## Cytosolic proteome of uninduced Bacillus subtilis 168 carrying an IsaA expression plasmid [1-399 of 798]

Bacillus subtilis 168 carrying the subtilin-sensing spaRK genes and plasmid pRAG3::isaA, which can express the staphylococcal antigen IsaA, was grown in LB medium to exponential phase. It was cultured for a further 2 h without the subtilin inducer. The soluble supernatant left after ultracentrifuging a whole-cell extract was analysed as the cytosolic fraction.

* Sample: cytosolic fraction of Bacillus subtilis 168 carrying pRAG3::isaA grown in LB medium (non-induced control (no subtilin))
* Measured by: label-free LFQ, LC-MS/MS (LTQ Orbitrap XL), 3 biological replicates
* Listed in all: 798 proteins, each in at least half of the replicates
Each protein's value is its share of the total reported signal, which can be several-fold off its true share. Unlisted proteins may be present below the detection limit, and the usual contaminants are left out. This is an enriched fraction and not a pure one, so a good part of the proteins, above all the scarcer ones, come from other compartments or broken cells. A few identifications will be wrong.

symbol,accession,name,abundance (ppm),detected_in
ahpC,P80239,Alkyl hydroperoxide reductase C,67000,3/3
katA,P26901,Vegetative catalase,45000,3/3
tuf,P33166,Elongation factor Tu,28000,3/3
hag,P02968,Flagellin,23000,3/3
icd,P39126,Isocitrate dehydrogenase [NADP],20000,3/3
groEL,P28598,Chaperonin GroEL,18000,3/3
mdh,P49814,Malate dehydrogenase,17000,3/3
tsf,P80700,Elongation factor Ts,16000,3/3
fusA,P80868,Elongation factor G,15000,3/3
hbs,P08821,DNA-binding protein HU 1,15000,3/3
ahpF,P42974,NADH dehydrogenase,15000,3/3
sucC,P80886,Succinate--CoA ligase [ADP-forming] subunit beta,14000,3/3
tig,P80698,Trigger factor,13000,3/3
rocD,P38021,Ornithine aminotransferase,12000,3/3
citB,P09339,Aconitate hydratase A,10000,3/3
ald,Q08352,Alanine dehydrogenase,10000,3/3
fbaA,P13243,Probable fructose-bisphosphate aldolase,10000,3/3
rocA,P39634,1-pyrroline-5-carboxylate dehydrogenase,9500,3/3
ypfD,P38494,Small ribosomal subunit protein bS1 homolog,9000,3/3
rocF,P39138,Arginase,8700,3/3
dnaK,P17820,Chaperone protein DnaK,8200,3/3
guaB,P21879,Inosine-5'-monophosphate dehydrogenase,7800,3/3
sufC,P80866,Vegetative protein 296,7400,3/3
pckA,P54418,Phosphoenolpyruvate carboxykinase (ATP),7400,3/3
srfAB,Q04747,Surfactin synthase subunit 2,7300,3/3
gapA,P09124,Glyceraldehyde-3-phosphate dehydrogenase 1,7300,3/3
citZ,P39120,Citrate synthase 2,7300,3/3
rpsE,P21467,Small ribosomal subunit protein uS5,6900,3/3
odhB,P16263,Dihydrolipoyllysine-residue succinyltransferase component of 2-oxoglutarate dehydrogenase complex,6800,3/3
pgk,P40924,Phosphoglycerate kinase,6500,3/3
iolA,P42412,Malonate-semialdehyde dehydrogenase,6500,3/3
rpsC,P21465,Small ribosomal subunit protein uS3,6400,3/3
eno,P37869,Enolase,6300,3/3
gndA,P80859,"6-phosphogluconate dehydrogenase, NADP(+)-dependent, decarboxylating",6200,3/3
pdhC,P21883,Dihydrolipoyllysine-residue acetyltransferase component of pyruvate dehydrogenase complex,6100,3/3
rplB,P42919,Large ribosomal subunit protein uL2,6000,3/3
iolD,P42415,"3D-(3,5/4)-trihydroxycyclohexane-1,2-dione hydrolase",6000,3/3
rpsG,P21469,Small ribosomal subunit protein uS7,5900,3/3
rpsD,P21466,Small ribosomal subunit protein uS4,5700,3/3
odhA,P23129,2-oxoglutarate dehydrogenase E1 component,5700,3/3
sufB,O32162,Iron-sulfur cluster assembly protein SufB,5600,3/3
pdhB,P21882,Pyruvate dehydrogenase E1 component subunit beta,5500,3/3
pdhD,P21880,Dihydrolipoyl dehydrogenase,5500,3/3
tkt,P45694,Transketolase,5400,3/3
atpD,P37809,ATP synthase subunit beta,5300,3/3
rplA,Q06797,Large ribosomal subunit protein uL1,5200,3/3
putC,P94391,1-pyrroline-5-carboxylate dehydrogenase 2,5200,3/3
glnA,P12425,Glutamine synthetase,5100,3/3
iolH,P42418,Protein IolH,5100,3/3
sufD,O32165,Iron-sulfur cluster assembly protein SufD,5100,3/3
sodA,P54375,Superoxide dismutase [Mn],4800,3/3
pta,P39646,Phosphate acetyltransferase,4800,3/3
sucD,P80865,Succinate--CoA ligase [ADP-forming] subunit alpha,4700,3/3
rplE,P12877,Large ribosomal subunit protein uL5,4600,3/3
yqiT,P54531,Leucine dehydrogenase,4600,3/3
gapB,O34425,Glyceraldehyde-3-phosphate dehydrogenase 2,4500,3/3
rpsM,P20282,Small ribosomal subunit protein uS13,4500,3/3
atpA,P37808,ATP synthase subunit alpha,4300,3/3
aroA,P39912,Protein AroA(G),4100,3/3
rpsP,P21474,Small ribosomal subunit protein bS16,4100,3/3
bdhA,O34788,"(R,R)-butanediol dehydrogenase",4000,3/3
rpoB,P37870,DNA-directed RNA polymerase subunit beta,3800,3/3
tpiA,P27876,Triosephosphate isomerase,3700,3/3
rpsB,P21464,Small ribosomal subunit protein uS2,3700,3/3
rpoC,P37871,DNA-directed RNA polymerase subunit beta',3600,3/3
iolG,P26935,Inositol 2-dehydrogenase/D-chiro-inositol 3-dehydrogenase,3600,3/3
rplJ,P42923,Large ribosomal subunit protein uL10,3500,3/3
pgi,P80860,Glucose-6-phosphate isomerase,3500,3/3
greA,P80240,Transcription elongation factor GreA,3400,3/3
ndk,P31103,Nucleoside diphosphate kinase,3300,3/3
ptsI,P08838,Phosphoenolpyruvate-protein phosphotransferase,3300,3/3
yumC,O05268,Ferredoxin--NADP reductase 2,3200,3/3
rpsF,P21468,Small ribosomal subunit protein bS6,3200,3/3
rplT,P55873,Large ribosomal subunit protein bL20,3100,3/3
ptsH,P08877,Phosphocarrier protein HPr,3100,3/3
metE,P80877,5-methyltetrahydropteroyltriglutamate--homocysteine methyltransferase,3100,3/3
iolC,P42414,5-dehydro-2-deoxygluconokinase,3000,3/3
pyc,Q9KWU4,Pyruvate carboxylase,3000,3/3
rpmC,P12873,Large ribosomal subunit protein uL29,3000,3/3
tpx,P80864,Thiol peroxidase,2900,3/3
rpoA,P20429,DNA-directed RNA polymerase subunit alpha,2900,3/3
rplL,P02394,Large ribosomal subunit protein bL12,2800,3/3
rplS,O31742,Large ribosomal subunit protein bL19,2700,3/3
rplF,P46898,Large ribosomal subunit protein uL6,2700,3/3
pyk,P80885,Pyruvate kinase,2600,3/3
pdhA,P21881,Pyruvate dehydrogenase E1 component subunit alpha,2500,3/3
cspD,P51777,Cold shock protein CspD,2500,3/3
rplV,P42060,Large ribosomal subunit protein uL22,2500,3/3
mtnA,O31662,Methylthioribose-1-phosphate isomerase,2400,3/3
rplR,P46899,Large ribosomal subunit protein uL18,2400,3/3
sdhA,P08065,Succinate dehydrogenase flavoprotein subunit,2400,3/3
glyA,P39148,Serine hydroxymethyltransferase,2400,3/3
frr,P81101,Ribosome-recycling factor,2400,3/3
ackA,P37877,Acetate kinase,2400,3/3
rplQ,P20277,Large ribosomal subunit protein bL17,2400,3/3
oppA,P24141,Oligopeptide-binding protein OppA,2400,3/3
rpsH,P12879,Small ribosomal subunit protein uS8,2300,3/3
rplW,P42924,Large ribosomal subunit protein uL23,2300,3/3
ppaC,P37487,Manganese-dependent inorganic pyrophosphatase,2300,3/3
yvgN,O32210,Glyoxal reductase,2200,3/3
pnp,P50849,Polyribonucleotide nucleotidyltransferase,2200,3/3
fumC,P07343,Fumarate hydratase class II,2200,3/3
rplC,P42920,Large ribosomal subunit protein uL3,2200,3/3
prsA,P24327,Foldase protein PrsA,2200,3/3
ileS,Q45477,Isoleucine--tRNA ligase,2100,3/3
rpsI,P21470,Small ribosomal subunit protein uS9,2100,3/3
guaA,P29727,GMP synthase [glutamine-hydrolyzing],2100,3/3
rplM,P70974,Large ribosomal subunit protein uL13,2100,3/3
srfAC,Q08787,Surfactin synthase subunit 3,2100,3/3
pepF,O31605,Oligopeptidase PepF,2000,3/3
yfmT,O06478,Benzaldehyde dehydrogenase YfmT,2000,3/3
mtnK,O31663,Methylthioribose kinase,2000,3/3
cysK,P37887,Cysteine synthase,1900,3/3
yjcG,O31629,Putative phosphoesterase YjcG,1900,3/3
trxA,P14949,Thioredoxin,1900,3/3
spoVG,P28015,Putative septation protein SpoVG,1900,3/3
tal,P19669,Transaldolase,1900,3/3
rplO,P19946,Large ribosomal subunit protein uL15,1900,3/3
groES,P28599,Co-chaperonin GroES,1900,3/3
gpmI,P39773,"2,3-bisphosphoglycerate-independent phosphoglycerate mutase",1800,3/3
divIVA,P71021,Septum site-determining protein DivIVA,1800,3/3
rplD,P42921,Large ribosomal subunit protein uL4,1700,3/3
aspB,P53001,Aspartate aminotransferase,1700,3/3
asd,Q04797,Aspartate-semialdehyde dehydrogenase,1700,3/3
treA,P39795,Trehalose-6-phosphate hydrolase,1700,3/3
zwf,P54547,Glucose-6-phosphate 1-dehydrogenase,1700,3/3
rplU,P26908,Large ribosomal subunit protein bL21,1600,3/3
ilvC,P37253,Ketol-acid reductoisomerase (NADP(+)),1600,3/3
ribH,P11998,"6,7-dimethyl-8-ribityllumazine synthase",1600,3/3
aspS,O32038,Aspartate--tRNA(Asp/Asn) ligase,1600,3/3
dapA,Q04796,4-hydroxy-tetrahydrodipicolinate synthase,1600,3/3
rpsK,P04969,Small ribosomal subunit protein uS11,1600,3/3
clpX,P50866,ATP-dependent Clp protease ATP-binding subunit ClpX,1600,3/3
iolS,P46336,Aldo-keto reductase IolS,1600,3/3
iolI,P42419,Inosose isomerase,1600,3/3
srfAA,P27206,Surfactin synthase subunit 1,1600,3/3
abrB,P08874,Transition state regulatory protein AbrB,1500,3/3
rpsS,P21476,Small ribosomal subunit protein uS19,1500,3/3
rbsK,P36945,Ribokinase,1500,3/3
rpsJ,P21471,Small ribosomal subunit protein uS10,1500,3/3
yxjG,P42318,Uncharacterized protein YxjG,1500,3/3
leuS,P36430,Leucine--tRNA ligase,1500,3/3
serA,P35136,D-3-phosphoglycerate dehydrogenase,1500,3/3
rpsO,P21473,Small ribosomal subunit protein uS15,1500,3/3
iolB,P42413,5-deoxy-glucuronate isomerase,1500,3/3
tyrS1,P22326,Tyrosine--tRNA ligase 1,1500,3/3
pgl,O34499,6-phosphogluconolactonase,1400,3/3
infB,P17889,Translation initiation factor IF-2,1400,3/3
rpmA,P05657,Large ribosomal subunit protein bL27,1400,3/3
acsA,P39062,Acetyl-coenzyme A synthetase,1400,3/3
adk,P16304,Adenylate kinase,1400,3/3
pyrAB,P25994,Carbamoyl phosphate synthase pyrimidine-specific large chain,1400,3/3
pdxS,P37527,Pyridoxal 5'-phosphate synthase subunit PdxS,1300,3/3
gatB,O30509,Aspartyl/glutamyl-tRNA(Asn/Gln) amidotransferase subunit B,1300,3/3
valS,Q05873,Valine--tRNA ligase,1300,3/3
codY,P39779,Global transcriptional regulator CodY,1300,3/3
pgcA,P18159,Phosphoglucomutase,1300,3/3
clpC,P37571,Negative regulator of genetic competence ClpC/MecB,1300,3/3
asnS,P39772,Asparagine--tRNA ligase,1200,3/3
metG,P37465,Methionine--tRNA ligase,1200,3/3
rplI,P37437,Large ribosomal subunit protein bL9,1200,3/3
acoB,O34591,"Acetoin:2,6-dichlorophenolindophenol oxidoreductase subunit beta",1200,3/3
bfmBB,P37942,Lipoamide acyltransferase component of branched-chain alpha-keto acid dehydrogenase complex,1200,3/3
yceD,P80875,General stress protein 16U,1200,3/3
rbsB,P36949,Ribose import binding protein RbsB,1200,3/3
rplK,Q06796,Large ribosomal subunit protein uL11,1200,3/3
gtaB,Q05852,UTP--glucose-1-phosphate uridylyltransferase,1200,3/3
rpsT,P21477,Small ribosomal subunit protein bS20,1200,3/3
ftsZ,P17865,Cell division protein FtsZ,1100,3/3
spo0M,P71088,Sporulation-control protein spo0M,1100,3/3
glmS,P0CI73,Glutamine--fructose-6-phosphate aminotransferase [isomerizing],1100,3/3
gatA,O06491,Glutamyl-tRNA(Gln) amidotransferase subunit A,1100,3/3
lutC,O32259,Lactate utilization protein C,1100,3/3
rplN,P12875,Large ribosomal subunit protein uL14,1100,3/3
fabI,P54616,Enoyl-[acyl-carrier-protein] reductase [NADH] FabI,1100,3/3
yjlD,P80861,NADH dehydrogenase-like protein YjlD,1100,3/3
sigA,P06224,RNA polymerase sigma factor SigA,1100,3/3
lysS,P37477,Lysine--tRNA ligase,1100,3/3
pyrC,P25995,Dihydroorotase,1100,3/3
ppiB,P35137,Peptidyl-prolyl cis-trans isomerase B,1100,3/3
yqjE,P54542,Uncharacterized protein YqjE,1100,3/3
licH,P46320,Probable 6-phospho-beta-glucosidase,1100,3/3
ytsJ,O34962,Bifunctional malic/malolactic enzyme,1100,3/3
yugI,P80870,General stress protein 13,1100,3/3
yvyD,P28368,Ribosome hibernation promotion factor,1100,3/3
namA,P54550,NADPH dehydrogenase,1100,3/3
sat,O34764,Sulfate adenylyltransferase,1000,3/3
argS,P46906,Arginine--tRNA ligase,1000,3/3
yfmS,O06477,Putative sensory transducer protein YfmS,1000,3/3
gltX,P22250,Glutamate--tRNA ligase,1000,3/3
dhaS,O34660,Putative aldehyde dehydrogenase DhaS,1000,3/3
grpE,P15874,Protein GrpE,1000,3/3
infC,P55872,Translation initiation factor IF-3,990,3/3
mntA,O34385,Manganese-binding lipoprotein MntA,990,3/3
fabF,O34340,3-oxoacyl-[acyl-carrier-protein] synthase 2,990,3/3
glyS,P54381,Glycine--tRNA ligase beta subunit,990,3/3
thrS,P18255,Threonine--tRNA ligase 1,970,3/3
drm,P46353,Phosphopentomutase,970,3/3
glmM,O34824,Phosphoglucosamine mutase,960,3/3
rplX,P0CI78,Large ribosomal subunit protein uL24,960,3/3
rnjB,O31760,Ribonuclease J2,940,3/3
yodC,P81102,Putative NAD(P)H nitroreductase YodC,930,3/3
bfmBC,P54533,Dihydrolipoyl dehydrogenase,930,3/3
dapH,O34981,"2,3,4,5-tetrahydropyridine-2,6-dicarboxylate N-acetyltransferase",920,3/3
punA,P46354,Purine nucleoside phosphorylase 1,910,3/3
yugJ,O05239,Probable NADH-dependent butanol dehydrogenase 1,890,3/3
yxkC,P94356,Uncharacterized protein YxkC,880,3/3
sufS,O32164,Cysteine desulfurase SufS,870,3/3
ansB,P26899,Aspartate ammonia-lyase,850,3/3
iolJ,P42420,6-phospho-5-dehydro-2-deoxy-D-gluconate aldolase,850,3/3
mrgA,P37960,Metalloregulation DNA-binding stress protein,840,3/3
alaS,O34526,Alanine--tRNA ligase,820,3/3
lutB,O07021,Lactate utilization protein B,820,3/3
bfmBAB,P37941,2-oxoisovalerate dehydrogenase subunit beta,820,3/3
nadE,P08164,NH(3)-dependent NAD(+) synthetase,820,3/3
rpsQ,P12874,Small ribosomal subunit protein uS17,820,3/3
hprT,P37472,Hypoxanthine-guanine phosphoribosyltransferase,820,3/3
rnjA,Q45493,Ribonuclease J1,810,3/3
bfmBAA,P37940,2-oxoisovalerate dehydrogenase subunit alpha,810,3/3
dhbC,P45744,Isochorismate synthase DhbC,800,3/3
acoA,O31404,"Acetoin:2,6-dichlorophenolindophenol oxidoreductase subunit alpha",790,3/3
clpP,P80244,ATP-dependent Clp protease proteolytic subunit,790,3/3
fabD,P71019,Malonyl CoA-acyl carrier protein transacylase,790,3/3
yfhC,O31571,Putative NAD(P)H nitroreductase YfhC,760,3/3
nusA,P32727,Transcription termination/antitermination protein NusA,760,3/3
thrC,P04990,Threonine synthase,730,3/3
yqiS,P54530,Probable phosphate butyryltransferase,730,3/3
pyrG,P13242,CTP synthase,730,3/3
hisS,O32039,Histidine--tRNA ligase,730,3/3
cysI,O32213,Sulfite reductase [NADPH] hemoprotein beta-component,720,3/3
serS,P37464,Serine--tRNA ligase,700,3/3
pheT,P17922,Phenylalanine--tRNA ligase beta subunit,700,3/3
degU,P13800,Transcriptional regulatory protein DegU,700,3/3
hemL,P30949,"Glutamate-1-semialdehyde 2,1-aminomutase",690,3/3
galE,P55180,UDP-glucose 4-epimerase,690,3/3
htpG,P46208,Chaperone protein HtpG,670,3/3
purB,P12047,Adenylosuccinate lyase,670,3/3
yraA,O06006,Putative cysteine protease YraA,670,3/3
pfkA,O34529,ATP-dependent 6-phosphofructokinase,670,3/3
hemB,P30950,Delta-aminolevulinic acid dehydratase,660,3/3
yxeB,P54941,Iron(3+)-hydroxamate-binding protein YxeB,650,3/3
ytpR,O34943,Putative tRNA-binding protein YtpR,650,3/3
ccpA,P25144,Catabolite control protein A,650,3/3
rpsR,P21475,Small ribosomal subunit protein bS18,650,3/3
ykpA,O31716,Uncharacterized ABC transporter ATP-binding protein YkpA,650,3/3
metK,P54419,S-adenosylmethionine synthase,640,3/3
cspB,P32081,Cold shock protein CspB,630,3/3
iolE,P42416,Inosose dehydratase,630,3/3
yaaK,P24281,Nucleoid-associated protein YaaK,630,3/3
cheA,P29072,Chemotaxis protein CheA,630,3/3
rpmE,Q03223,Large ribosomal subunit protein bL31,630,3/3
gcvT,P54378,Aminomethyltransferase,620,3/3
upp,P39149,Uracil phosphoribosyltransferase,620,3/3
dhbB,P45743,Isochorismatase,610,3/3
yqaP,P45913,Uncharacterized protein YqaP,600,3/3
pyrAA,P25993,Carbamoyl phosphate synthase pyrimidine-specific small chain,590,3/3
cysH,P94498,Adenosine 5'-phosphosulfate reductase 1,580,3/3
speE,P70998,Polyamine aminopropyltransferase,580,3/3
proS,O31755,Proline--tRNA ligase,570,3/3
yoxD,P14802,Uncharacterized oxidoreductase YoxD,560,3/3
rpsL,P21472,Small ribosomal subunit protein uS12,550,3/3
bipA,O07631,Large ribosomal subunit assembly factor BipA,550,3/3
rocG,P39633,Catabolic NAD-specific glutamate dehydrogenase RocG,540,3/3
hom,P19582,Homoserine dehydrogenase,540,3/3
fabG,P51831,3-oxoacyl-[acyl-carrier-protein] reductase FabG,540,3/3
yneT,Q45065,Uncharacterized protein YneT,530,3/3
cheV,P37599,Chemotaxis protein CheV,530,3/3
secA,P28366,Protein translocase subunit SecA,520,3/3
cshA,P96614,DEAD-box ATP-dependent RNA helicase CshA,520,3/3
fliY,P24073,Flagellar motor switch phosphatase FliY,520,3/3
bglH,P40740,Aryl-phospho-beta-D-glucosidase BglH,520,3/3
atpC,P37812,ATP synthase epsilon chain,520,3/3
rpmD,P19947,Large ribosomal subunit protein uL30,510,3/3
ykwC,O34948,Uncharacterized oxidoreductase YkwC,510,3/3
pepT,P55179,Peptidase T,510,3/3
glpK,P18157,Glycerol kinase,510,3/3
pepA,O32106,Probable cytosol aminopeptidase,510,3/3
yceC,P81100,Stress response protein SCP2,500,3/3
yqeY,P54464,Uncharacterized protein YqeY,490,3/3
ypwA,P50848,Carboxypeptidase 1,490,3/3
ilvD,P51785,Dihydroxy-acid dehydratase,490,3/3
tasA,P54507,Major biofilm matrix component,490,3/3
efp,P49778,Elongation factor P,480,3/3
floA,P54466,Flotillin-like protein FloA,480,3/3
rok,O34857,Repressor Rok,480,3/3
atpG,P37810,ATP synthase gamma chain,480,3/3
ymfH,O31766,Uncharacterized zinc protease YmfH,480,3/3
ylbA,O34743,Uncharacterized protein YlbA,480,3/3
yqhY,P54519,Uncharacterized protein YqhY,480,3/3
ychF,P37518,Ribosome-binding ATPase YchF,480,3/3
flgG,P23446,Flagellar basal-body rod protein FlgG,470,3/3
yceH,O34833,Uncharacterized protein YceH,460,3/3
serC,P80862,Phosphoserine aminotransferase,460,3/3
ribBA,P17620,Riboflavin biosynthesis protein RibBA,460,3/3
clpY,P39778,ATP-dependent protease ATPase subunit ClpY,450,3/3
rbsA,P36947,Ribose import ATP-binding protein RbsA,450,3/3
efeM,P39596,Iron uptake system component EfeM,450,3/3
glyQ,P54380,Glycine--tRNA ligase alpha subunit,440,3/3
ymfF,O31764,Probable inactive metalloprotease YmfF,440,3/3
acoC,O31550,Dihydrolipoyllysine-residue acetyltransferase component of acetoin cleaving system,430,3/3
hemAT,O07621,Heme-based aerotactic transducer HemAT,430,3/3
pdp,P39142,Pyrimidine-nucleoside phosphorylase,430,3/3
mleA,P54572,NAD-dependent malic enzyme 1,420,3/3
cmk,P38493,Cytidylate kinase,420,3/3
hit,O07513,Protein hit,420,3/3
chdC,P39645,Coproheme decarboxylase,420,3/3
deoC,P39121,Deoxyribose-phosphate aldolase,420,3/3
pyrF,P25971,Orotidine 5'-phosphate decarboxylase,410,3/3
pdxK,P39610,Pyridoxine kinase,410,3/3
sufU,O32163,Zinc-dependent sulfurtransferase SufU,410,3/3
gyrA,P05653,DNA gyrase subunit A,410,3/3
gcvPB,P54377,Probable glycine dehydrogenase (decarboxylating) subunit 2,400,3/3
deoD,O34925,Purine nucleoside phosphorylase DeoD-type,400,3/3
metI,O31631,Cystathionine gamma-synthase/O-acetylhomoserine (thiol)-lyase,400,3/3
ilvK,P39576,Branched-chain-amino-acid aminotransferase 2,400,3/3
ssbA,P37455,Single-stranded DNA-binding protein A,400,3/3
salA,P50863,Iron-sulfur cluster carrier protein,390,3/3
kbl,O31777,8-amino-7-oxononanoate synthase 1,390,3/3
ygaF,Q796Y8,Peroxiredoxin Bcp,390,3/3
glpD,P18158,Aerobic glycerol-3-phosphate dehydrogenase,380,3/3
ywlF,P39156,Putative sugar phosphate isomerase YwlF,380,3/3
luxS,O34667,S-ribosylhomocysteine lyase,380,3/3
pncB,O32090,Nicotinate phosphoribosyltransferase,380,3/3
murC,P40778,UDP-N-acetylmuramate--L-alanine ligase,380,3/3
trpS,P21656,Tryptophan--tRNA ligase,380,3/3
spoVS,P45693,Stage V sporulation protein S,380,3/3
recA,P16971,Protein RecA,370,3/3
mtnD,O31669,Acireductone dioxygenase,370,3/3
sdhB,P08066,Succinate dehydrogenase iron-sulfur subunit,370,3/3
menB,P23966,"1,4-dihydroxy-2-naphthoyl-CoA synthase",370,3/3
ansA,P26900,L-asparaginase 1,360,3/3
yceE,O34384,Uncharacterized protein YceE,360,3/3
yeeI,O31509,Probable transcriptional regulatory protein YeeI,360,3/3
ispG,P54482,4-hydroxy-3-methylbut-2-en-1-yl diphosphate synthase (flavodoxin),350,3/3
ddl,P96612,D-alanine--D-alanine ligase,350,3/3
yfmJ,O34812,Putative NADP-dependent oxidoreductase YfmJ,350,3/3
rpmJ,P20278,Large ribosomal subunit protein bL36,340,3/3
trxB,P80880,Thioredoxin reductase,340,3/3
yxjH,P42319,Uncharacterized protein YxjH,330,3/3
prs,P14193,Ribose-phosphate pyrophosphokinase,330,3/3
cysJ,O32214,Sulfite reductase [NADPH] flavoprotein alpha-component,330,3/3
nadK2,O34934,NAD kinase 2,330,3/3
yhfE,O07603,Putative aminopeptidase YhfE,320,3/3
wprA,P54423,Cell wall-associated protease,320,3/3
ytkL,Q795U4,UPF0173 metal-dependent hydrolase YtkL,320,3/3
prfB,P28367,Peptide chain release factor 2,320,3/3
rplP,P14577,Large ribosomal subunit protein uL16,320,3/3
accC1,P49787,Biotin carboxylase 1,310,3/3
murD,Q03522,UDP-N-acetylmuramoylalanine--D-glutamate ligase,310,3/3
fabHA,O34746,Beta-ketoacyl-[acyl-carrier-protein] synthase III 1,310,3/3
mreB,Q01465,Cell shape-determining protein MreB,310,3/3
abh,P39758,Putative transition state regulator Abh,300,3/3
pheS,P17921,Phenylalanine--tRNA ligase alpha subunit,300,3/3
prfA,P45872,Peptide chain release factor 1,290,3/3
hslO,P37565,33 kDa chaperonin,290,3/3
ylbP,O34468,Uncharacterized N-acetyltransferase YlbP,290,3/3
murF,P96613,UDP-N-acetylmuramoyl-tripeptide--D-alanyl-D-alanine ligase,290,3/3
iolR,P46337,HTH-type transcriptional regulator IolR,290,3/3
yhfK,O07609,Uncharacterized sugar epimerase YhfK,290,3/3
dps,P80879,General stress protein 20U,280,3/3
yhaH,O07516,Uncharacterized membrane protein YhaH,280,3/3
yugG,O05236,Uncharacterized HTH-type transcriptional regulator YugG,280,3/3
pbpE,P32959,Penicillin-binding protein 4*,280,2/3
mbl,P39751,Cell shape-determining protein Mbl,280,3/3
ypgR,P54169,Uncharacterized protein YpgR,280,3/3
defB,Q45495,Peptide deformylase 2,270,3/3
ytsP,O34553,Protein YtsP,270,3/3
gltA,P39812,Glutamate synthase [NADPH] large chain,270,3/3
yvcT,O32264,Probable 2-ketogluconate reductase,270,3/3
yfkO,O34475,Putative NAD(P)H nitroreductase YfkO,270,3/3
fabL,P71079,Enoyl-[acyl-carrier-protein] reductase [NADPH] FabL,270,3/3
azr,O07529,FMN-dependent NADPH-azoreductase,260,3/3
lutA,O07020,Lactate utilization protein A,260,3/3
yqhT,P54518,Uncharacterized peptidase YqhT,260,3/3
yhaM,O07521,3'-5' exoribonuclease YhaM,260,3/3
dnaN,P05649,Beta sliding clamp,260,3/3
yjoA,O34334,Uncharacterized protein YjoA,260,3/3
lon1,P37945,Lon protease 1,260,3/3
yutJ,O32117,NADH dehydrogenase-like protein YutJ,260,3/3
cysS,Q06752,Cysteine--tRNA ligase,260,3/3
accA,O34847,Acetyl-coenzyme A carboxylase carboxyl transferase subunit alpha,250,3/3
rpmF,O34687,Large ribosomal subunit protein bL32,250,3/3
panC,P52998,Pantothenate synthetase,250,3/3
accD,C0SP93,Acetyl-coenzyme A carboxylase carboxyl transferase subunit beta,250,3/3
dhbE,P40871,"2,3-dihydroxybenzoate-AMP ligase",250,3/3
cspC,P39158,Cold shock protein CspC,250,3/3
brxA,P54170,Bacilliredoxin BrxA,240,3/3
rqcP,P37557,RQC P-site tRNA stabilizing factor,240,3/3
aroC,P31104,Chorismate synthase,240,3/3
obg,P20964,GTPase Obg,240,3/3
dapG,Q04795,Aspartokinase 1,230,3/3
ysnA,P94558,dITP/XTP pyrophosphatase,230,3/3
cysC,O34577,Probable adenylyl-sulfate kinase,230,3/3
nusG,Q06795,Transcription termination/antitermination protein NusG,230,3/3
apt,O34443,Adenine phosphoribosyltransferase,230,3/3
dat,O07597,D-alanine aminotransferase,230,3/3
ydjI,O34789,Uncharacterized protein YdjI,230,3/3
ribD,P17618,Riboflavin biosynthesis protein RibD,230,2/3
yerC,Q7BVT7,Uncharacterized protein YerC,230,3/3

Ranks are led by the peroxide-detoxifying enzymes AhpC and catalase KatA, elongation factors Tu, Ts and G, chaperones, and enzymes of the citric acid cycle and glycolysis, as expected for growing cells in a rich medium. Enzymes of arginine and proline catabolism (RocA, RocD, RocF, PutC) are also prominent, consistent with amino-acid use in LB. Flagellin ranks high, probably from cytoplasmic subunit pools and flagellar fragments carried into the extract.